## ppm1f Protein phosphatase 1F in Danio rerio

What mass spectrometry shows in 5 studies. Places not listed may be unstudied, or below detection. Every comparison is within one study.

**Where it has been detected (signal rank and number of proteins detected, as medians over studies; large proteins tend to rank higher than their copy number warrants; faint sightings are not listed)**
PAC2 cells [rank 1000 of 6400 (1 study)]
atrium [rank 2500 of 5300 (1 study)]
eye [rank 1800 of 2700 (1 study)]
ventricle [rank 2500 of 5000 (1 study)]
larval trunk [rank 3200 of 5700 (1 study)]

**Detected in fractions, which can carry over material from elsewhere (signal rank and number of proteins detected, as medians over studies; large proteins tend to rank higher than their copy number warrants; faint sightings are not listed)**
lens, cortex [rank 290 of 1600 (1 study)]
lens, nucleus [rank 420 of 1500 (1 study)]

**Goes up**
day 28 (late stationary phase) vs day 4 (early exponential phase) [zebrafish PAC2 embryonic cell line cultured cells]: 2-fold (n=3)
day 18 (early stationary phase) vs day 7 (mid-exponential phase) [zebrafish PAC2 embryonic cell line cultured cells]: 1.7-fold (n=3)